== KIF-binding protein (KIFBP), Homo sapiens (entries 1 to 219 of 659) ==

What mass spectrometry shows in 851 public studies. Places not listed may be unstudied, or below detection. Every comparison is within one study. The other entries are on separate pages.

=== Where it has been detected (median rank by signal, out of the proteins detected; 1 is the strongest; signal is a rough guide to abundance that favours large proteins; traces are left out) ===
• low-grade serous ovarian cancer cells; #560 of 3400 (1 study)
• MDA-MB-231-LM2 cells; #770 of 5600 (1 study)
• HEK293 Flp-In cells; #960 of 8400 (1 study)
• mammary epithelial and breast cancer cell lines; #770 of 4300 (1 study)
• renal proximal tubular epithelial cells (Homo sapiens with BK polyomavirus); #1000 of 7500 (1 study)
• renal proximal tubular epithelial cells; #1100 of 7500 (1 study)
• Flp-In 293 cells; #1100 of 7700 (1 study)
• Flp-In T-REx 293 cells; #1200 of 8300 (1 study)
• HFFF-TERT fibroblasts (Homo sapiens with Vaccinia virus); #1100 of 6900 (2 studies, 1000 to 1200)
• GP2d cells; #1100 of 6200 (1 study)
• LNCaP AI cells; #1100 of 6700 (1 study)
• hTERT RPE-1 cells; #1100 of 7100 (3 studies, 1100 to 1200)
• ovarian clear cell carcinoma cells; #1100 of 6100 (1 study)
• fibroblasts (Homo sapiens with Murine respirovirus); #1200 of 7300 (1 study)
• 293T cells (Homo sapiens with Severe acute respiratory syndrome coronavirus 2); #1200 of 7600 (1 study)
• HFFF-TERT fibroblasts; #1200 of 6900 (2 studies, 1100 to 1300)
• kidney tubular epithelial cells; #1400 of 9200 (1 study)
• MFM223 and MDA-MB-231 cells; #1200 of 6900 (1 study)
• Panc 10.05 cells; #1100 of 5500 (1 study)
• HEK293A cells; #970 of 4400 (1 study)
• OECM-1 cells; #1200 of 6700 (1 study)
• neuroblastoma cells; #590 of 1600 (1 study)
• LNCaP cells; #1200 of 6100 (6 studies, 910 to 2000)
• MRC-5 cells; #920 of 3500 (1 study)
• T-REx-293 cells; #1300 of 7100 (2 studies, 810 to 1800)
• HFFF2 cells; #1300 of 6700 (1 study)
• HCCLM3 cells; #1200 of 5800 (1 study)
• Panc-1 cells; #1300 of 6200 (6 studies, 1100 to 2500)
• OVCAR-8 cells; #1300 of 6000 (3 studies, 710 to 2100)
• fibroblasts (Homo sapiens with Human betaherpesvirus 5); #1400 of 6900 (1 study)
• HEK293 cells; #1300 of 6000 (45 studies, middle half 950 to 1600)
• tumor pericytes; #1300 of 5600 (1 study)
• PC-3 cells; #1300 of 6400 (9 studies, middle half 1200 to 1900)
• RPE1 cells; #1100 of 4600 (3 studies, 1100 to 1800)
• SK-BR-3 cells; #1300 of 5600 (1 study)
• cultured breast cell line; #1400 of 6900 (1 study)
• bladder cancer cell lines; #1200 of 4900 (1 study)
• iPSC-derived astrocytes (Homo sapiens with JC polyomavirus); #1500 of 7600 (1 study)
• 2-cell embryo; #1400 of 6100 (1 study)
• urothelial cells (Homo sapiens with BK polyomavirus); #1500 of 7500 (1 study)
• 293T cells; #1300 of 5400 (2 studies, 1200 to 1400)
• urothelial cells; #1500 of 7500 (1 study)
• UM-UC-3 cells; #1200 of 4100 (2 studies, 1100 to 1300)
• GAMG cells; #1500 of 7000 (2 studies, 1400 to 1700)
• osteoblasts; #1600 of 7100 (1 study)
• BLM cells; #1700 of 7700 (1 study)
• B cells; #1300 of 4900 (2 studies, 840 to 1800)
• fibroblasts; #1600 of 6800 (5 studies, 780 to 2700)
• 1BR3-hTERT cells; #1600 of 7400 (1 study)
• U251 cells; #1400 of 5400 (3 studies, 1400 to 1800)
• Caco-2 cells; #1400 of 5200 (5 studies, 880 to 2200)
• HAP1 cells; #1600 of 7000 (12 studies, middle half 1300 to 2000)
• head and neck squamous cell carcinoma tumor; #1900 of 9200 (1 study)
• bone marrow mesenchymal stem cells; #1400 of 5500 (2 studies, 1300 to 1600)
• BJ-5ta cells; #1600 of 6400 (1 study)
• HFFF2 cells (Homo sapiens with Human betaherpesvirus 5); #1600 of 6800 (1 study)
• LS180 cells; #2100 of 11000 (1 study)
• QBI-293 cells; #1700 of 7000 (1 study)
• skeletal muscle; #1400 of 4900 (2 studies, 640 to 2200)
• embryonic stem cells; #1700 of 7200 (5 studies, 1200 to 3000)
• brain organoids (Homo sapiens with Oropouche virus); #1400 of 5200 (1 study)
• dental pulp stem cells; #1300 of 4400 (1 study)
• NCI-H660 cells; #2000 of 9500 (1 study)
• HEK293T cells; #1500 of 5500 (42 studies, middle half 1300 to 2000)
• metastatic pancreatic ductal adenocarcinoma tumor; #1700 of 7000 (1 study)
• bone marrow stromal stem cells; #1300 of 3700 (1 study)
• KM12SM cells; #1700 of 6700 (1 study)
• MelJuSo cells; #1700 of 6700 (1 study)
• cancer-associated fibroblasts; #1700 of 6700 (2 studies)
• NB1 cells; #1900 of 8300 (2 studies, 1400 to 2500)
• A549-hACE2 cells (Homo sapiens with Severe acute respiratory syndrome coronavirus 2); #1700 of 6700 (1 study)
• T47D cells; #1400 of 4300 (8 studies, middle half 1100 to 1600)
• NCI-H1568 cells; #1800 of 7200 (1 study)
• N/TERT keratinocytes; #1500 of 4700 (1 study)
• A549-hACE2 cells; #1800 of 6700 (1 study)
• MDA-MB-231 cells; #1500 of 4900 (29 studies, middle half 1300 to 1800)
• DU145 cells; #1700 of 6200 (2 studies, 1400 to 2000)
• MCF7 and T47D cells; #1900 of 7400 (1 study)
• LS1034 cells; #1900 of 7900 (1 study)
• T24 cells; #1400 of 4400 (4 studies, 1200 to 3400)
• retinal pigment epithelium; #1900 of 7100 (1 study)
• germinal vesicle oocytes; #1700 of 6000 (1 study)
• TIG-3 cells; #1800 of 6700 (1 study)
• SNU-387 cells; #1800 of 6300 (2 studies, 990 to 2600)
• A1847 cells; #1500 of 4400 (1 study)
• sperm; #1600 of 5000 (3 studies, 1200 to 2600)
• neural progenitor cells; #1900 of 7300 (3 studies, 1800 to 2000)
• SNU-C5 cells (Homo sapiens with Escherichia coli); #2200 of 9100 (1 study)
• KM12C cells; #1900 of 6800 (1 study)
• trophectoderm-like cells; #2100 of 8600 (1 study)
• midbrain organoids; #1800 of 6300 (1 study)
• cancer cell lines; #1900 of 6900 (2 studies, 1800 to 2000)
• A673 cells; #1800 of 5900 (2 studies, 1600 to 2000)
• foreskin fibroblasts; #1700 of 5100 (2 studies, 1400 to 1900)
• OKF6/TERT1 cells; #1500 of 4100 (1 study)
• CHLA-266 cells; #1200 of 2700 (1 study)
• SU-DIPGXIII cells; #1200 of 2600 (1 study)
• HFFF-TERT fibroblasts (Homo sapiens with Human betaherpesvirus 5); #1900 of 7000 (2 studies, 1400 to 2500)
• MDA-MB-468 cells; #1800 of 5600 (5 studies, 1300 to 2600)
• HaCaT cells; #2200 of 8400 (3 studies, 1900 to 3400)
• Calu-3 cells (Homo sapiens with Severe acute respiratory syndrome coronavirus 2); #2000 of 7400 (3 studies, 1900 to 2200)
• SaOS-2 cells; #2000 of 7000 (1 study)
• HPNE cells; #1700 of 4900 (1 study)
• stem cell-derived cerebral organoids; #1800 of 5600 (1 study)
• dermal fibroblasts; #1800 of 5700 (8 studies, middle half 1500 to 2200)
• HaCaT cells (Homo sapiens with Human alphaherpesvirus 1); #1800 of 5800 (1 study)
• SKOV3-IP1 cells; #1900 of 6300 (1 study)
• BT-549 cells; #1800 of 5900 (4 studies, 1400 to 2600)
• endothelial cells; #1600 of 4300 (1 study)
• SNU-C5 cells; #2100 of 8000 (1 study)
• articular chondrocytes; #2000 of 7200 (1 study)
• T-ALL cells; #2100 of 7500 (1 study)
• soleus muscle; #1800 of 5800 (1 study)
• NCI-H1975 cells; #2200 of 7900 (1 study)
• embryoid bodies; #2100 of 7200 (1 study)
• BT-474 cells; #1900 of 5800 (4 studies, 1500 to 3100)
• trophectoderm stem cells; #1300 of 3000 (1 study)
• PC-3 and PC-3M cells; #1300 of 2600 (1 study)
• HCT116 cells; #1800 of 5400 (31 studies, middle half 1500 to 2200)
• LM3 cells; #1800 of 5300 (1 study)
• A549-ACE2 cells; #1900 of 5700 (3 studies, 1500 to 2100)
• lung microvascular endothelial cells; #1700 of 4600 (1 study)
• RERF-LC-KJ cells; #1400 of 3300 (1 study)
• NCI-H2030 cells; #1800 of 5600 (2 studies, 1500 to 2200)
• A549-ACE2 cells (Homo sapiens with Severe acute respiratory syndrome coronavirus 2); #1900 of 5700 (3 studies, 1600 to 2200)
• Huh1 cells; #1900 of 5900 (2 studies, 1800 to 2000)
• placenta barrier model; #2100 of 7000 (1 study)
• double-positive cells; #1900 of 5800 (1 study)
• COR-L24 cells; #2300 of 8500 (1 study)
• ARPE-19 cells; #2000 of 6600 (2 studies, 1800 to 2300)
• SW620 cells; #2000 of 6700 (4 studies, 1900 to 2600)
• astrocytes; #1400 of 3200 (2 studies, 1200 to 1700)
• pancreatic neuroendocrine neoplasm; #2100 of 7000 (1 study)
• U-87 MG cells; #2200 of 7400 (3 studies, 1500 to 3800)
• EGI-1 cells; #1900 of 5800 (1 study)
• iPSC-derived neuronal cells; #2200 of 7600 (1 study)
• nasal mucosa; #1600 of 4000 (1 study)
• cerebral organoids; #2100 of 6800 (5 studies, 1400 to 2500)
• substantia nigra; #1800 of 5000 (2 studies, 1500 to 2100)
• HepAD38 cells; #1700 of 4400 (1 study)
• pancreatic stellate cells; #1700 of 4200 (1 study)
• osteosarcoma cells; #2100 of 7100 (1 study)
• iPSC-derived neural cells; #2300 of 8300 (1 study)
• SUM159PT cells; #1900 of 5600 (4 studies, 1700 to 4200)
• Calu-3 cells; #2200 of 7400 (2 studies, 2000 to 2400)
• H460 cells; #2100 of 6500 (1 study)
• prefrontal cortex; #2400 of 8500 (1 study)
• SCC13 cells; #1700 of 4400 (1 study)
• induced pluripotent stem cells; #2300 of 7700 (15 studies, middle half 1800 to 2800)
• TT cells; #2300 of 8100 (1 study)
• BEAS-2B cells; #1900 of 5100 (2 studies, 1700 to 2000)
• RKO cells; #2000 of 5900 (7 studies, 1700 to 2500)
• prostate tumor orthograft (Homo sapiens with Mus musculus); #1400 of 2700 (1 study)
• brain microvascular endothelial cells; #1900 of 5300 (3 studies, 1700 to 2500)
• brain endothelial cells; #2400 of 8500 (1 study)
• granulosa cells; #1800 of 4600 (3 studies, 580 to 2000)
• NIH:OVCAR-3 cells; #1800 of 4900 (1 study)
• middle temporal gyrus; #1500 of 3200 (1 study)
• bronchoalveolar lavage fluid; #1800 of 4600 (1 study)
• iPSC-derived cortical neurons; #2000 of 5500 (2 studies, 1800 to 2100)
• SK-MEL-28 cells; #2700 of 11000 (1 study)
• VCaP cells; #2100 of 6300 (2 studies)
• telencephalic organoids; #2000 of 5900 (1 study)
• 22Rv1 cells; #2000 of 6000 (5 studies, 1100 to 2100)
• MNT-1 cells; #2000 of 5800 (2 studies, 1500 to 2500)
• HCT-15 cells; #2000 of 5400 (1 study)
• triple-negative breast cancer cells; #1300 of 2300 (1 study)
• TEX cells; #2200 of 6800 (1 study)
• luminal progenitor cells; #2000 of 5800 (1 study)
• fibroblasts (Homo sapiens with human cytomegalovirus); #2200 of 6600 (1 study)
• AC16 cells; #2200 of 6500 (2 studies, 2000 to 2400)
• H4 neuroglioma cells; #1600 of 3500 (1 study)
• CHME3 cells; #1700 of 3800 (1 study)
• ERα-CALUX cells; #1900 of 4700 (1 study)
• U2OS cells; #2200 of 6500 (14 studies, middle half 2000 to 2600)
• sensorimotor cortex; #1500 of 3200 (1 study)
• EA.hy926 cells; #2400 of 7900 (2 studies, 2300 to 2500)
• blastocyst; #2100 of 5800 (1 study)
• prostate cancer cells; #2500 of 8400 (2 studies, 2400 to 2600)
• NCI-H292 cells; #2100 of 6000 (1 study)
• meibomian gland carcinoma cells; #1700 of 3800 (1 study)
• SK-OV-3 cells; #1900 of 4900 (2 studies, 1500 to 2300)
• D283 Med cells; #2700 of 9600 (1 study)
• LX-2 cells; #2300 of 7300 (2 studies, 1800 to 2900)
• Huh7 cells (Homo sapiens with MERS coronavirus); #2300 of 6900 (1 study)
• ES-2 cells; #1900 of 4800 (1 study)
• pluripotent stem cells; #2100 of 5600 (1 study)
• A549 cells; #2200 of 6400 (22 studies, middle half 1900 to 2500)
• SNU-423 cells; #2200 of 6600 (1 study)
• MCF-7 cells; #2000 of 5400 (23 studies, middle half 1500 to 2300)
• C-28/I2 cells; #1700 of 3800 (1 study)
• SK-MEL-147 cells; #2500 of 8000 (1 study)
• cardiac endothelial cells; #2600 of 8400 (1 study)
• SK-N-BE(2) cells (Homo sapiens with Human alphaherpesvirus 3); #2100 of 5600 (1 study)
• glioma stem cells; #2300 of 7000 (3 studies, 1900 to 2500)
• LGG275 astrocytoma cells; #2000 of 5300 (1 study)
• aortic smooth muscle cells; #2000 of 5300 (1 study)
• JHOC-5 cells; #2300 of 6900 (2 studies, 1900 to 2800)
• SCaBER cells; #2100 of 5400 (1 study)
• KYSE-270 cells; #2500 of 8300 (1 study)
• mature monocyte-derived dendritic cells (Homo sapiens with human herpesvirus 1); #1700 of 3800 (1 study)
• cartilage chondrocytes; #1600 of 3100 (1 study)
• pancreatic cancer cells; #2400 of 7000 (2 studies, 2000 to 2700)
• WPMY-1 cells; #1600 of 3100 (1 study)
• lung endothelial cells; #2600 of 8500 (1 study)
• A549 cells (Homo sapiens with Influenza A virus); #2400 of 7100 (4 studies, 2000 to 2700)
• RPTEC/TERT1 cells; #1600 of 3300 (2 studies, 1600 to 1700)
• mesangial cells; #2300 of 6800 (1 study)
• skin fibroblasts; #1900 of 4500 (6 studies, 1400 to 4000)
• Caki-2 cells; #1600 of 3300 (1 study)
• A431 cells; #2500 of 7900 (3 studies, 2000 to 3000)
• IMR-90 cells; #2500 of 7500 (1 study)
• giant cell tumor of bone cells; #2400 of 7000 (1 study)
• LUHMES cells; #2000 of 4700 (2 studies, 1400 to 2500)
• 1321N1 cells; #3000 of 11000 (1 study)
• liver sinusoidal endothelial cells; #2400 of 6800 (1 study)
• olfactory bulb; #1600 of 3000 (2 studies, 1500 to 1600)
• nasal epithelium ALI culture; #1900 of 4300 (1 study)
• Caki-1 cells; #1700 of 3400 (1 study)